# Reln (Reelin) in Mus musculus [Q60841]

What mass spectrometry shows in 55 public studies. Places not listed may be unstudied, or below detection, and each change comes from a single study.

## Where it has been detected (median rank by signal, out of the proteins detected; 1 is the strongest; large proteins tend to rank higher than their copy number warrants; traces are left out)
  cerebrospinal fluid | no. 160 of 900 (8 studies, middle half 150 to 190)
  blood serum | no. 610 of 950 (2 studies, 510 to 710)
  blood plasma | no. 710 of 1300 (4 studies, 570 to 940)
  fetal liver HSPCs | no. 1800 of 3800 (1 study)
  nucleus pulposus | no. 2100 of 4300 (1 study)
  hippocampus | no. 2900 of 7300 (5 studies, 2200 to 4200)
  striatum | no. 3200 of 8800 (1 study)
  blood myeloid cells | no. 2700 of 6000 (1 study)
  primary neurons | no. 3500 of 9200 (1 study)
  brain | no. 3300 of 7300 (8 studies, middle half 2900 to 4000)
  cortical neurons | no. 3300 of 6500 (4 studies, 960 to 4200)
  dentate gyrus | no. 3100 of 4700 (1 study)
  retina | no. 4000 of 7500 (2 studies, 2800 to 5100)
  cerebellum | no. 4100 of 6700 (4 studies, 2300 to 4300)
  somites | no. 4800 of 7500 (1 study)
  anterior presomitic mesoderm | no. 4900 of 7500 (1 study)
  liver | no. 5800 of 11000 (1 study)
  kidney | no. 6400 of 11000 (1 study)

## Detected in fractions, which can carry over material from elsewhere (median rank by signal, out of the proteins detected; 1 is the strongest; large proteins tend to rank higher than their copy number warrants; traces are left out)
  primary neurons, secretome | no. 22 of 97 (1 study)
  reprogrammed hepatocytes, culture medium | no. 110 of 1700 (1 study)
  blood plasma, extracellular vesicles (Mus musculus with Homo sapiens with Plasmodium vivax) | no. 50 of 250 (1 study)
  primary neurons, culture medium | no. 130 of 470 (1 study)

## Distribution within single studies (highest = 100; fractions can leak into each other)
  brain 100, liver 61, kidney 45

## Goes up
  blood plasma of ApoE knockout mice; Stab2 knockout vs Stab2 wild type, both on ApoE knockout background: 3x (n=5)
  blood plasma of mice; Stab2 knockout vs wild type: 2.5x (n=5)
  cerebrospinal fluid of 3-month-old C57BL/6J mice; pexidartinib (PLX3397) microglia depletion vs untreated control: 1.8x (n=9)
  isolated glomeruli from kidneys of mice; nephrin immunization vs PBS control: 2.2x (n=6)
  liver of male C57BL/6 mice; CCl4 vs olive oil control: 1.5x (n=3)
  neocortex lysate of CD-1 mice; E15.5 vs E14: 2x (n=3)

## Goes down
  blood plasma of C57BL/6 (Black) mice; 5 days after Trypanosoma brucei brucei infection vs before infection, in control Black mice: quantified only in Black, uninfected (n=4)
  blood plasma of haptoglobin-knockout mice; 12 days after Trypanosoma brucei brucei infection vs before infection, in haptoglobin-knockout mice: 3.5x (n=3)
  brain of C57BL/6J mice; 4 weeks vs 1 week of age: 1.9x (n=9)
  cerebrospinal fluid of mice; A30P alpha-synuclein transgenic vs wild type, at 18 months of age: 1.7x (n=6)
  cerebrospinal fluid of mice; 18 months vs 3 months of age, A30P transgenic: 1.6x (n=6)
  extracellular vesicles from J774 mouse macrophage cultures; Coxiella burnetii infection vs uninfected: 1.6x
  livers of adult female mice after 24 h fasting; hepatocyte Tsc1 knockout with RagA GTP vs wild type: 1.3x (n=4)

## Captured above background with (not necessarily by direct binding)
  biotin-labeled proteins enriched from mouse cerebellum after in vivo photo-proximity labeling with labeling reagent 2; Nb381-DBF (GRID2-targeted) vs MBF-COOH photosensitizer: quantified only in Nb381-DBF (n=2)

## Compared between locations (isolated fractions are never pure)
  Mus musculus; kidney vs brain: 2.2x lower (n=2)
  Mus musculus; liver vs brain: 1.7x lower (n=2)